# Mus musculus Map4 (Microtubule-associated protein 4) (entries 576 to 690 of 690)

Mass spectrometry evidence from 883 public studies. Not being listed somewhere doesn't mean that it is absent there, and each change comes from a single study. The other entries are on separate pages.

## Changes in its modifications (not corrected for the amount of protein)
S254 phosphorylation (P27546): pilocarpine-induced status epilepticus vs mock treatment, both 24 h after, diazepam given to both [hippocampus of adult male C57BL/6N mice]: 1.5-fold higher (n=4)
S254 phosphorylation (P27546): p38a deletion (4-hydroxytamoxifen) vs ethanol vehicle [mouse mammary tumour cells with a conditional p38a (Mapk14) allele, SILAC-labelled cultures, phosphopeptide-enriched]: 3.3-fold higher (n=7)
S345 phosphorylation (P27546): chronic insulin vs untreated, both insulin-stimulated [mouse 3T3-L1 adipocytes differentiated in culture]: 1.8-fold higher (n=4)
S345 phosphorylation (P27546): TNF vs untreated, both insulin-stimulated [mouse 3T3-L1 adipocytes differentiated in culture]: 1.9-fold higher (n=4)
S345 phosphorylation (P27546): TNF vs untreated, both unstimulated [mouse 3T3-L1 adipocytes differentiated in culture]: 1.9-fold higher (n=4)
S345 phosphorylation (P27546): quizartinib (24 h) vs untreated [mouse Ba/F3 cells expressing FLT3-ITD with the insertion in the juxtamembrane domain]: 3-fold lower (n=4)
S345 phosphorylation (P27546): 450 mOsm/l medium vs 350 mOsm/l control, both at 37 °C [quiescent primary lung fibroblasts from mice, grown to confluence in culture]: 1.4-fold lower (n=2)
S345 phosphorylation (P27546): p38a deletion (4-hydroxytamoxifen) vs ethanol vehicle [mouse mammary tumour cells with a conditional p38a (Mapk14) allele, SILAC-labelled cultures, phosphopeptide-enriched]: 3.4-fold higher (n=7)
S381 phosphorylation (P27546): antimycin A vs untreated, both unstimulated [mouse 3T3-L1 adipocytes differentiated in culture]: 3.6-fold higher (n=4)
S381 phosphorylation (P27546): human ULK1 re-expression vs vector control, both starved in HBSS [ULK1/ULK2 double knockout mouse embryonic fibroblasts]: 3.2-fold higher (n=5)
S381 phosphorylation (P27546): 4OHT induction of cRAF-ErT2 (2 h) vs non-induced, both with DMSO [Erk1-knockout, Erk2-null mouse embryonic stem cells expressing analogue-sensitive Erk2 Q103A and inducible cRAF-ErT2]: 2.2-fold higher (n=3)
S381 phosphorylation (P27546): 1-NM-PP1 vs DMSO pretreatment, both with 4OHT induction [Erk1-knockout, Erk2-null mouse embryonic stem cells expressing analogue-sensitive Erk2 Q103A and inducible cRAF-ErT2]: 2.1-fold lower (n=3)
S475 phosphorylation (P27546): chronic insulin vs untreated, both insulin-stimulated [mouse 3T3-L1 adipocytes differentiated in culture]: 2-fold higher (n=4)
S475 phosphorylation (P27546): TNF vs untreated, both insulin-stimulated [mouse 3T3-L1 adipocytes differentiated in culture]: 2.1-fold higher (n=4)
S475 phosphorylation (P27546): TNF vs untreated, both unstimulated [mouse 3T3-L1 adipocytes differentiated in culture]: 2-fold higher (n=4)
S475 phosphorylation (P27546): JAK2 V617F vs wild-type JAK2, both untreated [mouse Ba/F3 pro-B cells expressing JAK2]: quantified only in V617F untreated (n=4)
S475 phosphorylation (P27546): ruxolitinib and EPO vs EPO alone, wild-type JAK2 [mouse Ba/F3 pro-B cells expressing JAK2]: 1.6-fold higher (n=4)
S475 phosphorylation (P27546): quizartinib (24 h) vs untreated [mouse Ba/F3 cells expressing FLT3-ITD with the insertion in the juxtamembrane domain]: 1.8-fold lower (n=4)
S475 phosphorylation (P27546): pilocarpine-induced status epilepticus vs mock treatment, both 4 h after, diazepam given to both [hippocampus of adult male C57BL/6N mice]: 1.6-fold higher (n=4)
S475 phosphorylation (P27546): pilocarpine-induced status epilepticus vs mock treatment, both 24 h after, diazepam given to both [hippocampus of adult male C57BL/6N mice]: 1.7-fold higher (n=4)
S475 phosphorylation (P27546): 450 mOsm/l medium vs 350 mOsm/l control, both at 37 °C [quiescent primary lung fibroblasts from mice, grown to confluence in culture]: 1.4-fold lower (n=2)
S475 phosphorylation (P27546): p38a deletion (4-hydroxytamoxifen) vs ethanol vehicle [mouse mammary tumour cells with a conditional p38a (Mapk14) allele, SILAC-labelled cultures, phosphopeptide-enriched]: 2.9-fold higher (n=7)
S506 phosphorylation (P27546): TNF vs untreated, both insulin-stimulated [mouse 3T3-L1 adipocytes differentiated in culture]: 2.2-fold higher (n=4)
S506 phosphorylation (P27546): 72 h of epiblast-like cell induction vs untreated [mouse embryonic stem cells (E14TG2a) differentiated towards epiblast-like cells]: 2.9-fold lower (n=4)
S517 phosphorylation (P27546): chronic insulin vs untreated, both insulin-stimulated [mouse 3T3-L1 adipocytes differentiated in culture]: 2.3-fold higher (n=4)
S517 phosphorylation (P27546): TNF vs untreated, both insulin-stimulated [mouse 3T3-L1 adipocytes differentiated in culture]: 1.9-fold higher (n=4)
S517 phosphorylation (P27546): TNF vs untreated, both unstimulated [mouse 3T3-L1 adipocytes differentiated in culture]: 1.7-fold higher (n=4)
S517 phosphorylation (P27546): 450 mOsm/l medium vs 350 mOsm/l control, both at 37 °C [quiescent primary lung fibroblasts from mice, grown to confluence in culture]: 1.3-fold lower (n=2)
S517 phosphorylation (P27546): p38a deletion (4-hydroxytamoxifen) vs ethanol vehicle [mouse mammary tumour cells with a conditional p38a (Mapk14) allele, SILAC-labelled cultures, phosphopeptide-enriched]: 2.7-fold higher (n=7)
S519 phosphorylation (P27546): JAK2 V617F vs wild-type JAK2, both untreated [mouse Ba/F3 pro-B cells expressing JAK2]: quantified only in WT untreated (n=4)
S519 phosphorylation (P27546): ruxolitinib and EPO vs EPO alone, wild-type JAK2 [mouse Ba/F3 pro-B cells expressing JAK2]: 2.8-fold lower (n=4)
S519 phosphorylation (P27546): 450 mOsm/l medium vs 350 mOsm/l control, both at 37 °C [quiescent primary lung fibroblasts from mice, grown to confluence in culture]: 1.4-fold lower (n=2)
S598 phosphorylation (P27546): chronic insulin vs untreated, both insulin-stimulated [mouse 3T3-L1 adipocytes differentiated in culture]: 1.5-fold higher (n=4)
S598 phosphorylation (P27546): HBSS starvation (1 h) vs fed DMEM, in ULK1-re-expressing cells [ULK1/ULK2 double knockout mouse embryonic fibroblasts]: 1.7-fold higher (n=5)
S598 phosphorylation (P27546): 450 mOsm/l medium vs 350 mOsm/l control, both at 37 °C [quiescent primary lung fibroblasts from mice, grown to confluence in culture]: 1.7-fold lower (n=2)
S617 phosphorylation (P27546): pilocarpine-induced status epilepticus vs mock treatment, both 4 h after, diazepam given to both [hippocampus of adult male C57BL/6N mice]: 1.3-fold higher (n=4)
S617 phosphorylation (P27546): 450 mOsm/l medium vs 350 mOsm/l control, both at 37 °C [quiescent primary lung fibroblasts from mice, grown to confluence in culture]: 1.9-fold lower (n=2)
S630 phosphorylation (P27546): chronic insulin vs untreated, both insulin-stimulated [mouse 3T3-L1 adipocytes differentiated in culture]: 1.5-fold higher (n=4)
S630 phosphorylation (P27546): dexamethasone vs untreated, both insulin-stimulated [mouse 3T3-L1 adipocytes differentiated in culture]: 1.8-fold lower (n=4)
S630 phosphorylation (P27546): TNF vs untreated, both insulin-stimulated [mouse 3T3-L1 adipocytes differentiated in culture]: 1.5-fold higher (n=4)
S630 phosphorylation (P27546): day 3 vs day 1 after plating, Erk1 R84H [mouse NIH3T3 cell clones stably expressing human Erk1]: 3.3-fold higher (n=3)
S630 phosphorylation (P27546): BVD-523 vs no inhibitor, Erk1 R84S, day 3 [mouse NIH3T3 cell clones stably expressing human Erk1]: 4.4-fold higher (n=3)
S667 phosphorylation (P27546): chronic insulin vs untreated, both insulin-stimulated [mouse 3T3-L1 adipocytes differentiated in culture]: 1.9-fold higher (n=4)
S667 phosphorylation (P27546): quizartinib (24 h) vs untreated [mouse Ba/F3 cells expressing FLT3-ITD with the insertion in the juxtamembrane domain]: 1.7-fold lower (n=4)
S667 phosphorylation (P27546): 72 h of epiblast-like cell induction vs untreated [mouse embryonic stem cells (E14TG2a) differentiated towards epiblast-like cells]: 2.4-fold lower (n=4)
S667 phosphorylation (P27546): 450 mOsm/l medium vs 350 mOsm/l control, both at 37 °C [quiescent primary lung fibroblasts from mice, grown to confluence in culture]: 1.7-fold lower (n=2)
S760 phosphorylation (P27546): HBSS starvation (1 h) vs fed DMEM, in ULK1-re-expressing cells [ULK1/ULK2 double knockout mouse embryonic fibroblasts]: 1.7-fold higher (n=5)
S760 phosphorylation (P27546): pilocarpine-induced status epilepticus vs mock treatment, both 4 h after, diazepam given to both [hippocampus of adult male C57BL/6N mice]: 1.6-fold lower (n=4)
S760 phosphorylation (P27546): pilocarpine-induced status epilepticus vs mock treatment, both 24 h after, diazepam given to both [hippocampus of adult male C57BL/6N mice]: 1.7-fold lower (n=4)
S785 phosphorylation (P27546): chronic insulin vs untreated, both insulin-stimulated [mouse 3T3-L1 adipocytes differentiated in culture]: 1.9-fold higher (n=4)
S785 phosphorylation (P27546): TNF vs untreated, both insulin-stimulated [mouse 3T3-L1 adipocytes differentiated in culture]: 1.8-fold higher (n=4)
S785 phosphorylation (P27546): TNF vs untreated, both unstimulated [mouse 3T3-L1 adipocytes differentiated in culture]: 1.9-fold higher (n=4)
S785 phosphorylation (P27546): MEK inhibitor vs DMSO [mouse Ba/F3 pro-B cells expressing JAK2 V617F]: quantified only in DMSO (n=4)
S785 phosphorylation (P27546): HBSS starvation (1 h) vs fed DMEM, in ULK1-re-expressing cells [ULK1/ULK2 double knockout mouse embryonic fibroblasts]: 2-fold higher (n=5)
S785 phosphorylation (P27546): 72 h of epiblast-like cell induction vs untreated [mouse embryonic stem cells (E14TG2a) differentiated towards epiblast-like cells]: 3.3-fold lower (n=4)
S785 phosphorylation (P27546): p38a deletion (4-hydroxytamoxifen) vs ethanol vehicle [mouse mammary tumour cells with a conditional p38a (Mapk14) allele, SILAC-labelled cultures, phosphopeptide-enriched]: 2.2-fold higher (n=7)
S796 phosphorylation (P27546): high KCl (56 mM, 5 min) vs low KCl (5.6 mM, 5 min) [cultured hippocampal neurons from mouse embryos (DIV21)]: 3.2-fold lower (n=4)
S798 phosphorylation (P27546): chronic insulin vs untreated, both insulin-stimulated [mouse 3T3-L1 adipocytes differentiated in culture]: 1.6-fold higher (n=4)
S798 phosphorylation (P27546): TNF vs untreated, both insulin-stimulated [mouse 3T3-L1 adipocytes differentiated in culture]: 2.9-fold higher (n=4)
S798 phosphorylation (P27546): TNF vs untreated, both unstimulated [mouse 3T3-L1 adipocytes differentiated in culture]: 2.9-fold higher (n=4)
S798 phosphorylation (P27546): 72 h of epiblast-like cell induction vs untreated [mouse embryonic stem cells (E14TG2a) differentiated towards epiblast-like cells]: 3-fold lower (n=4)
S798 phosphorylation (P27546): high KCl (56 mM, 5 min) vs low KCl (5.6 mM, 5 min) [cultured hippocampal neurons from mouse embryos (DIV21)]: 2.4-fold lower (n=4)
S798 phosphorylation (P27546): day 3 vs day 1 after plating, wild-type Erk1 [mouse NIH3T3 cell clones stably expressing human Erk1]: 3.9-fold lower (n=3)
S798 phosphorylation (P27546): day 3 vs day 1 after plating, Erk1 R84S [mouse NIH3T3 cell clones stably expressing human Erk1]: 2.1-fold lower (n=3)
S828 phosphorylation (P27546): 72 h of epiblast-like cell induction vs untreated [mouse embryonic stem cells (E14TG2a) differentiated towards epiblast-like cells]: 2.7-fold lower (n=4)
S828 phosphorylation (P27546): high KCl (56 mM, 5 min) vs low KCl (5.6 mM, 5 min) [cultured hippocampal neurons from mouse embryos (DIV21)]: 2.2-fold higher (n=4)
S828 phosphorylation (P27546): 32 °C vs 37 °C, both in 350 mOsm/l medium [quiescent primary lung fibroblasts from mice, grown to confluence in culture]: 3.5-fold lower (n=2)
S866 phosphorylation (P27546): HBSS starvation (1 h) vs fed DMEM, in ULK1-re-expressing cells [ULK1/ULK2 double knockout mouse embryonic fibroblasts]: 1.9-fold higher (n=5)
S871 phosphorylation (P27546): insulin (100 nM, 10 min) vs no insulin, in control cells [mouse 3T3-L1 adipocytes differentiated in culture]: 1.6-fold lower (n=6)
S871 phosphorylation (P27546): dexamethasone vs untreated, both insulin-stimulated [mouse 3T3-L1 adipocytes differentiated in culture]: 2.3-fold higher (n=4)
S871 phosphorylation (P27546): antimycin A vs untreated, both insulin-stimulated [mouse 3T3-L1 adipocytes differentiated in culture]: 3.4-fold higher (n=4)
S871 phosphorylation (P27546): antimycin A vs untreated, both unstimulated [mouse 3T3-L1 adipocytes differentiated in culture]: 2.8-fold higher (n=4)
S871 phosphorylation (P27546): 72 h of epiblast-like cell induction vs untreated [mouse embryonic stem cells (E14TG2a) differentiated towards epiblast-like cells]: 6.9-fold lower (n=4)
S876 phosphorylation (P27546): TNF vs untreated, both insulin-stimulated [mouse 3T3-L1 adipocytes differentiated in culture]: 4.3-fold higher (n=4)
S876 phosphorylation (P27546): high KCl (56 mM, 5 min) vs low KCl (5.6 mM, 5 min) [cultured hippocampal neurons from mouse embryos (DIV21)]: 2-fold higher (n=4)
S876 phosphorylation (P27546): pilocarpine-induced status epilepticus vs mock treatment, both 4 h after, diazepam given to both [hippocampus of adult male C57BL/6N mice]: 1.6-fold lower (n=4)
S901 phosphorylation (P27546): insulin (100 nM, 10 min) vs no insulin, in antimycin A-treated cells [mouse 3T3-L1 adipocytes differentiated in culture]: 1.7-fold lower (n=4)
S901 phosphorylation (P27546): dexamethasone vs untreated, both insulin-stimulated [mouse 3T3-L1 adipocytes differentiated in culture]: 4.3-fold higher (n=4)
S901 phosphorylation (P27546): antimycin A vs untreated, both insulin-stimulated [mouse 3T3-L1 adipocytes differentiated in culture]: 9-fold higher (n=4)
S901 phosphorylation (P27546): dexamethasone vs untreated, both unstimulated [mouse 3T3-L1 adipocytes differentiated in culture]: 4.1-fold higher (n=4)
S901 phosphorylation (P27546): antimycin A vs untreated, both unstimulated [mouse 3T3-L1 adipocytes differentiated in culture]: 7.3-fold higher (n=4)
S901 phosphorylation (P27546): Ybx1 shRNA knockdown vs non-targeting shRNA [mouse Ba/F3 pro-B cells expressing JAK2 V617F]: 1.7-fold lower (n=4)
S901 phosphorylation (P27546): long-acting glucagon analogue vs vehicle, chow diet [liver of mice]: 1.8-fold lower (n=4)
S901 phosphorylation (P27546): day 3 vs day 1 after plating, Erk1 R84H [mouse NIH3T3 cell clones stably expressing human Erk1]: 2.3-fold lower (n=3)
S914 phosphorylation (P27546): chronic insulin vs untreated, both insulin-stimulated [mouse 3T3-L1 adipocytes differentiated in culture]: 1.7-fold higher (n=4)
S914 phosphorylation (P27546): TNF vs untreated, both insulin-stimulated [mouse 3T3-L1 adipocytes differentiated in culture]: 1.6-fold higher (n=4)
S914 phosphorylation (P27546): antimycin A vs untreated, both insulin-stimulated [mouse 3T3-L1 adipocytes differentiated in culture]: 1.5-fold higher (n=4)
S914 phosphorylation (P27546): JAK2 V617F vs wild-type JAK2, both untreated [mouse Ba/F3 pro-B cells expressing JAK2]: 3.3-fold lower (n=4)
S914 phosphorylation (P27546): EPO vs untreated, wild-type JAK2 [mouse Ba/F3 pro-B cells expressing JAK2]: 1.9-fold lower (n=4)
S914 phosphorylation (P27546): long-acting glucagon analogue vs vehicle, chow diet [liver of mice]: 1.5-fold lower (n=4)
S914 phosphorylation (P27546): day 3 vs day 1 after plating, Erk1 R84H [mouse NIH3T3 cell clones stably expressing human Erk1]: 4.4-fold lower (n=3)
S973 phosphorylation (P27546): high KCl (56 mM, 5 min) vs low KCl (5.6 mM, 5 min) [cultured hippocampal neurons from mouse embryos (DIV21)]: 1.8-fold higher (n=4)
S99 phosphorylation (P27546): TNF vs untreated, both insulin-stimulated [mouse 3T3-L1 adipocytes differentiated in culture]: 1.7-fold higher (n=4)
S99 phosphorylation (P27546): HBSS starvation (1 h) vs fed DMEM, in ULK1-re-expressing cells [ULK1/ULK2 double knockout mouse embryonic fibroblasts]: 1.6-fold higher (n=5)
T248 phosphorylation (P27546): p38a deletion (4-hydroxytamoxifen) vs ethanol vehicle [mouse mammary tumour cells with a conditional p38a (Mapk14) allele, SILAC-labelled cultures, phosphopeptide-enriched]: 2.9-fold higher (n=7)
T503 phosphorylation (P27546): HBSS starvation (1 h) vs fed DMEM, in ULK1-re-expressing cells [ULK1/ULK2 double knockout mouse embryonic fibroblasts]: 1.6-fold higher (n=5)
T503 phosphorylation (P27546): 450 mOsm/l medium vs 350 mOsm/l control, both at 37 °C [quiescent primary lung fibroblasts from mice, grown to confluence in culture]: 1.5-fold lower (n=2)
T596 phosphorylation (P27546): 450 mOsm/l medium vs 350 mOsm/l control, both at 37 °C [quiescent primary lung fibroblasts from mice, grown to confluence in culture]: 1.5-fold lower (n=2)
T657 phosphorylation (P27546): chronic insulin vs untreated, both insulin-stimulated [mouse 3T3-L1 adipocytes differentiated in culture]: 1.8-fold higher (n=4)
T657 phosphorylation (P27546): TNF vs untreated, both insulin-stimulated [mouse 3T3-L1 adipocytes differentiated in culture]: 1.8-fold higher (n=4)
T657 phosphorylation (P27546): 450 mOsm/l medium vs 350 mOsm/l control, both at 37 °C [quiescent primary lung fibroblasts from mice, grown to confluence in culture]: 1.4-fold lower (n=2)
T658 phosphorylation (P27546): TNF vs untreated, both insulin-stimulated [mouse 3T3-L1 adipocytes differentiated in culture]: 4.7-fold higher (n=4)
T658 phosphorylation (P27546): JAK2 V617F vs wild-type JAK2, both untreated [mouse Ba/F3 pro-B cells expressing JAK2]: 2.8-fold higher (n=4)
T658 phosphorylation (P27546): quizartinib (24 h) vs untreated [mouse Ba/F3 cells expressing FLT3-ITD with the insertion in the juxtamembrane domain]: 1.7-fold lower (n=4)
T658 phosphorylation (P27546): HBSS starvation (1 h) vs fed DMEM, in ULK1-re-expressing cells [ULK1/ULK2 double knockout mouse embryonic fibroblasts]: 2.8-fold higher (n=5)
T658 phosphorylation (P27546): 450 mOsm/l medium vs 350 mOsm/l control, both at 37 °C [quiescent primary lung fibroblasts from mice, grown to confluence in culture]: 1.7-fold lower (n=2)
T759 phosphorylation (P27546): pilocarpine-induced status epilepticus vs mock treatment, both 4 h after, diazepam given to both [hippocampus of adult male C57BL/6N mice]: 1.7-fold lower (n=4)
T776 phosphorylation (P27546): high KCl (56 mM, 5 min) vs low KCl (5.6 mM, 5 min) [cultured hippocampal neurons from mouse embryos (DIV21)]: 1.6-fold lower (n=4)
T784 phosphorylation (P27546): p38a deletion (4-hydroxytamoxifen) vs ethanol vehicle [mouse mammary tumour cells with a conditional p38a (Mapk14) allele, SILAC-labelled cultures, phosphopeptide-enriched]: 2.2-fold higher (n=7)
T847 phosphorylation (P27546): chronic insulin vs untreated, both insulin-stimulated [mouse 3T3-L1 adipocytes differentiated in culture]: 2.4-fold higher (n=4)
T847 phosphorylation (P27546): TNF vs untreated, both insulin-stimulated [mouse 3T3-L1 adipocytes differentiated in culture]: 1.6-fold higher (n=4)
T847 phosphorylation (P27546): HBSS starvation (1 h) vs fed DMEM, in ULK1-re-expressing cells [ULK1/ULK2 double knockout mouse embryonic fibroblasts]: 1.5-fold higher (n=5)
T847 phosphorylation (P27546): 450 mOsm/l medium vs 350 mOsm/l control, both at 37 °C [quiescent primary lung fibroblasts from mice, grown to confluence in culture]: 1.4-fold lower (n=2)
T847 phosphorylation (P27546): day 3 vs day 1 after plating, Erk1 R84H [mouse NIH3T3 cell clones stably expressing human Erk1]: 2.3-fold lower (n=3)
T96 phosphorylation (P27546): insulin (100 nM, 10 min) vs no insulin, in MPQ-treated cells [mouse 3T3-L1 adipocytes differentiated in culture]: 2.5-fold lower (n=4)